## Carbonate dehydratase (NVIE_017960), Nitrososphaera viennensis

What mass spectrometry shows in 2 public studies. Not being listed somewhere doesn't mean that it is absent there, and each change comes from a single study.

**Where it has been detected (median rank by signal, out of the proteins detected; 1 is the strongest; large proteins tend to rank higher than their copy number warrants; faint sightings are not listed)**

- cultured cells [#240 of 1100 (2 studies, 240 to 250)]

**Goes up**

- 0.25 mM vs 2 mM inorganic carbon, with catalase — Nitrososphaera viennensis strain EN76 cultures — 2.2x (n=5)

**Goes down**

- 0.1 mM vs 2 mM inorganic carbon, with catalase — Nitrososphaera viennensis strain EN76 cultures — quantified only in 2 mM C catalase (n=9)
- 0 mM vs 0.25 mM inorganic carbon, with pyruvate — Nitrososphaera viennensis strain EN76 cultures — quantified only in 0.25 mM C pyruvate (n=5)
- 0.1 mM vs 0.25 mM inorganic carbon, with pyruvate — Nitrososphaera viennensis strain EN76 cultures — 22x (n=5)